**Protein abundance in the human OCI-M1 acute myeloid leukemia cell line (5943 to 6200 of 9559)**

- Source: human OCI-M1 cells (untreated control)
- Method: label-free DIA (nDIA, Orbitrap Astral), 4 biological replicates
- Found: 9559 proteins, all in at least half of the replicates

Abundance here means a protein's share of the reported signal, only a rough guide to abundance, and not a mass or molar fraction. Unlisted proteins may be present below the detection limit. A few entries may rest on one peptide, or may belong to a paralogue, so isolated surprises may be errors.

rank	symbol	accession	amount (ppm)	detected in
5943	MMRN1	Q13201	11	4/4
5944	FNBP1	Q96RU3	11	4/4
5945	DOP1B	Q9Y3R5	11	4/4
5946	TNRC6B	Q9UPQ9	11	4/4
5947	FIRRM	Q9NSG2	11	4/4
5948	BTN2A1	Q7KYR7	11	4/4
5949	ARAP3	Q8WWN8	11	4/4
5950	R3HCC1	Q9Y3T6	11	4/4
5951	SEPSECS	Q9HD40	11	4/4
5952	CHCHD7	Q9BUK0	11	4/4
5953	TAF8	Q7Z7C8	11	4/4
5954	CCND2	P30279	11	4/4
5955	MED21	Q13503	11	4/4
5956	AKAP11	Q9UKA4	11	4/4
5957	WDR47	O94967	11	4/4
5958	CBLB	Q13191	11	4/4
5959	TRIM6	Q9C030	11	4/4
5960	FBXW11	Q9UKB1	11	4/4
5961	TCEAL4	Q96EI5	11	4/4
5962	KDM2B	Q8NHM5	11	4/4
5963	BEND3	Q5T5X7	11	4/4
5964	CYB561	P49447	11	4/4
5965	SNX30	Q5VWJ9	11	4/4
5966	RELB	Q01201	11	4/4
5967	UQCC3	Q6UW78	11	4/4
5968	RPAP2	Q8IXW5	11	4/4
5969	RAD1	O60671	11	4/4
5970	CKS2	P33552	11	4/4
5971	MELTF	P08582	11	4/4
5972	TBC1D20	Q96BZ9	11	4/4
5973	CUEDC2	Q9H467	11	4/4
5974	ST7	Q9NRC1	11	4/4
5975	WDCP	Q9H6R7	11	4/4
5976	SLFN14	P0C7P3	11	4/4
5977	HOXC4	P09017	11	4/4
5978	AMZ2	Q86W34	11	4/4
5979	MCEE	Q96PE7	11	4/4
5980	MINK1	Q8N4C8	11	4/4
5981	STARD3NL	O95772	11	4/4
5982	NHLRC3	Q5JS37	11	4/4
5983	GET1	O00258	11	4/4
5984	CHCHD5	Q9BSY4	11	4/4
5985	MALSU1	Q96EH3	11	4/4
5986	BCAP29	Q9UHQ4	11	4/4
5987	STON1	Q9Y6Q2	11	4/4
5988	PHF1	O43189	11	4/4
5989	SUSD1	Q6UWL2	11	4/4
5990	CCNL1	Q9UK58	11	4/4
5991	AURKC	Q9UQB9	11	4/4
5992	DHTKD1	Q96HY7	11	4/4
5993	DPY19L3	Q6ZPD9	11	4/4
5994	RFXAP	O00287	11	4/4
5995	PKP2	Q99959	11	4/4
5996	CCDC50	Q8IVM0	11	4/4
5997	PPCDC	Q96CD2	11	4/4
5998	WDFY3	Q8IZQ1	11	4/4
5999	BCORL1	Q5H9F3	11	4/4
6000	PRR11	Q96HE9	11	4/4
6001	KHDC4	Q7Z7F0	11	4/4
6002	STK17A	Q9UEE5	11	4/4
6003	SPICE1	Q8N0Z3	11	4/4
6004	LRRC8D	Q7L1W4	11	4/4
6005	TLN2	Q9Y4G6	11	4/4
6006	OFD1	O75665	11	4/4
6007	FBRS	Q9HAH7	11	4/4
6008	CRACR2A	Q9BSW2	11	4/4
6009	BAD	Q92934	11	4/4
6010	CNPY4	Q8N129	11	4/4
6011	TBC1D10A	Q9BXI6	11	4/4
6012	MRPL51	Q4U2R6	11	4/4
6013	NPRL3	Q12980	11	4/4
6014	FOXP4	Q8IVH2	11	4/4
6015	TNRC18	O15417	11	4/4
6016	MASTL	Q96GX5	11	4/4
6017	ARHGEF11	O15085	11	4/4
6018	KCMF1	Q9P0J7	11	4/4
6019	NTRK1	P04629	11	4/4
6020	IBTK	Q9P2D0	11	4/4
6021	FKRP	Q9H9S5	11	4/4
6022	BMP6	P22004	11	4/4
6023	TNIK	Q9UKE5	11	4/4
6024	SPARC	P09486	11	4/4
6025	NGRN	Q9NPE2	11	4/4
6026	SESN1	Q9Y6P5	11	4/4
6027	MTMR3	Q13615	11	4/4
6028	TMEM101	Q96IK0	11	4/4
6029	SPAG1	Q07617	11	4/4
6030	JMJD1C	Q15652	11	4/4
6031	KHNYN	O15037	11	4/4
6032	HMGXB4	Q9UGU5	11	4/4
6033	TADA3	O75528	11	4/4
6034	PWWP2A	Q96N64	11	4/4
6035	GSTA1	P08263	11	4/4
6036	RYBP	Q8N488	11	4/4
6037	ABCB8	Q9NUT2	11	4/4
6038	NFKBIE	O00221	11	4/4
6039	RECQL5	O94762	11	4/4
6040	REPIN1	Q9BWE0	11	4/4
6041	BCAR1	P56945	11	4/4
6042	ZDHHC3	Q9NYG2	11	4/4
6043	MRS2	Q9HD23	11	4/4
6044	KDELR3	O43731	11	4/4
6045	FEZ2	Q9UHY8	11	4/4
6046	MIOS	Q9NXC5	11	4/4
6047	UBE2J2	Q8N2K1	11	4/4
6048	TOM1L2	Q6ZVM7	11	4/4
6049	ACOX3	O15254	11	4/4
6050	FBXW10	Q5XX13	11	4/4
6051	POLR3H	Q9Y535	11	4/4
6052	SULT1A1	P50225	11	4/4
6053	TRIQK	Q629K1	11	4/4
6054	MACIR	Q96GV9	11	4/4
6055	MAP4K2	Q12851	11	4/4
6056	ING3	Q9NXR8	11	4/4
6057	MPZL1	O95297	11	4/4
6058	THBS1	P07996	11	4/4
6059	FAM8A1	Q9UBU6	11	4/4
6060	TMEM184C	Q9NVA4	11	4/4
6061	FAR2	Q96K12	11	4/4
6062	LLGL1	Q15334	11	4/4
6063	MEX3B	Q6ZN04	11	4/4
6064	CEP290	O15078	11	4/4
6065	SLC19A1	P41440	11	4/4
6066	BCAS3	Q9H6U6	11	4/4
6067	NEU3	Q9UQ49	11	4/4
6068	SIPA1L3	O60292	11	4/4
6069	SMG6	Q86US8	11	4/4
6070	USP13	Q92995	11	4/4
6071	SYNE2	Q8WXH0	11	4/4
6072	VPS13B	Q7Z7G8	11	4/4
6073	PGBD3	Q8N328	11	4/4
6074	SLC35D2	Q76EJ3	11	4/4
6075	MATK	P42679	11	4/4
6076	CAMLG	P49069	11	4/4
6077	CLASRP	Q8N2M8	11	4/4
6078	NR2F6	P10588	11	4/4
6079	NSL1	Q96IY1	11	4/4
6080	MTMR12	Q9C0I1	11	4/4
6081	TRIM65	Q6PJ69	11	4/4
6082	CENPX	A8MT69	11	4/4
6083	SLC25A52	Q3SY17	11	4/4
6084	GIPC3	Q8TF64	11	4/4
6085	CEBPD	P49716	11	4/4
6086	STN1	Q9H668	11	4/4
6087	PHKA1	P46020	11	4/4
6088	CEP135	Q66GS9	11	4/4
6089	NR2C2	P49116	11	4/4
6090	SLC10A7	Q0GE19	11	4/4
6091	TTC21B	Q7Z4L5	11	4/4
6092	NDUFV3	P56181	11	4/4
6093	TAF5L	O75529	11	4/4
6094	PAPOLG	Q9BWT3	11	4/4
6095	RMI2	Q96E14	11	4/4
6096	ANKIB1	Q9P2G1	11	4/4
6097	HJURP	Q8NCD3	11	4/4
6098	C19orf12	Q9NSK7	11	4/4
6099	KCTD9	Q7L273	11	4/4
6100	RNF220	Q5VTB9	11	4/4
6101	RECQL4	O94761	11	4/4
6102	NLRP7	Q8WX94	11	3/4
6103	TBC1D2B	Q9UPU7	11	4/4
6104	TDRD3	Q9H7E2	11	4/4
6105	SERPING1	P05155	11	4/4
6106	MICOS10	Q5TGZ0	11	4/4
6107	PHF10	Q8WUB8	11	4/4
6108	ZER1	Q7Z7L7	11	4/4
6109	GPX3	P22352	11	4/4
6110	AHR	P35869	11	4/4
6111	DHRS4	Q9BTZ2	10	4/4
6112	PCGF1	Q9BSM1	10	4/4
6113	CASC3	O15234	10	4/4
6114	CENPM	Q9NSP4	10	4/4
6115	TFPI	P10646	10	4/4
6116	FEM1C	Q96JP0	10	4/4
6117	KIFAP3	Q92845	10	4/4
6118	ABCD2	Q9UBJ2	10	4/4
6119	BLOC1S5	Q8TDH9	10	4/4
6120	CENPI	Q92674	10	4/4
6121	DNAJC15	Q9Y5T4	10	4/4
6122	TWSG1	Q9GZX9	10	4/4
6123	POMGNT2	Q8NAT1	10	4/4
6124	NUFIP1	Q9UHK0	10	4/4
6125	COQ8B	Q96D53	10	4/4
6126	CCNDBP1	O95273	10	4/4
6127	ZMYM1	Q5SVZ6	10	4/4
6128	TGFB1I1	O43294	10	4/4
6129	MGRN1	O60291	10	4/4
6130	SUPT20H	Q8NEM7	10	4/4
6131	USP16	Q9Y5T5	10	4/4
6132	BLM	P54132	10	4/4
6133	TAF1L	Q8IZX4	10	4/4
6134	RNF167	Q9H6Y7	10	4/4
6135	DIPK2A	Q8NDZ4	10	4/4
6136	RNASEL	Q05823	10	4/4
6137	RGP1	Q92546	10	4/4
6138	MND1	Q9BWT6	10	4/4
6139	GSTM1	P09488	10	4/4
6140	KLHL11	Q9NVR0	10	4/4
6141	ARHGAP5	Q13017	10	4/4
6142	PTPRJ	Q12913	10	4/4
6143	CNOT6L	Q96LI5	10	4/4
6144	GPBP1L1	Q9HC44	10	4/4
6145	MED6	O75586	10	4/4
6146	DSTYK	Q6XUX3	10	4/4
6147	CCDC28A	Q8IWP9	10	4/4
6148	NCKAP5L	Q9HCH0	10	4/4
6149	SMC1B	Q8NDV3	10	4/4
6150	NPL	Q9BXD5	10	4/4
6151	KIAA1143	Q96AT1	10	4/4
6152	SACS	Q9NZJ4	10	4/4
6153	PNPLA2	Q96AD5	10	4/4
6154	TAX1BP1	Q86VP1	10	4/4
6155	UCK1	Q9HA47	10	4/4
6156	FER1L4	A9Z1Z3	10	4/4
6157	CARMIL1	Q5VZK9	10	4/4
6158	KIF16B	Q96L93	10	4/4
6159	SHARPIN	Q9H0F6	10	4/4
6160	KIF7	Q2M1P5	10	4/4
6161	SPECC1	Q5M775	10	4/4
6162	IRF9	Q00978	10	4/4
6163	FAM110A	Q9BQ89	10	4/4
6164	METTL15P1	P0C7V9	10	4/4
6165	RASA3	Q14644	10	4/4
6166	SLC52A2	Q9HAB3	10	4/4
6167	PRKD3	O94806	10	4/4
6168	IFT122	Q9HBG6	10	4/4
6169	WWC2	Q6AWC2	10	4/4
6170	FBXO45	P0C2W1	10	4/4
6171	ARRDC1	Q8N5I2	10	4/4
6172	GFER	P55789	10	4/4
6173	REL	Q04864	10	4/4
6174	NIPSNAP3B	Q9BS92	10	4/4
6175	RENBP	P51606	10	4/4
6176	HBQ1	P09105	10	4/4
6177	NEK3	P51956	10	4/4
6178	TESMIN	Q9Y4I5	10	4/4
6179	RRP36	Q96EU6	10	4/4
6180	FUOM	A2VDF0	10	4/4
6181	EPN2	O95208	10	4/4
6182	SERF2	P84101	10	4/4
6183	UNK	Q9C0B0	10	4/4
6184	FAM241A	Q8N8J7	10	4/4
6185	HLA-DPA1	P20036	10	4/4
6186	HSCB	Q8IWL3	10	4/4
6187	TMEM63B	Q5T3F8	10	4/4
6188	CDC25C	P30307	10	4/4
6189	CAMK1	Q14012	10	3/4
6190	TRIAP1	O43715	10	4/4
6191	ATP5MC2	Q06055	10	4/4
6192	ZNF217	O75362	10	4/4
6193	CKMT1A	P12532	10	4/4
6194	DOK3	Q7L591	10	4/4
6195	BSCL2	Q96G97	10	4/4
6196	APOBEC3G	Q9HC16	10	4/4
6197	NLRX1	Q86UT6	10	4/4
6198	ANO3	Q9BYT9	10	2/4
6199	PUS3	Q9BZE2	10	4/4
6200	ATRAID	Q6UW56	10	4/4